# PA0949 (NAD(P)H dehydrogenase (quinone)) in Pseudomonas aeruginosa [Q9I509]

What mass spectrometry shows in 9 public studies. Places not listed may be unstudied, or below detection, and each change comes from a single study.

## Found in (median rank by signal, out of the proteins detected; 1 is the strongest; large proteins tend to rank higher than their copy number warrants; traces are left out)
  cultured cells (Pseudomonas aeruginosa with Pseudomonas phage phiKZ)  #1100 of 3300 (1 study)
  cultured cells  #1200 of 2800 (9 studies, middle half 970 to 1400)
  intracellular in epithelial cells (Pseudomonas aeruginosa with Homo sapiens)  #2200 of 4200 (1 study)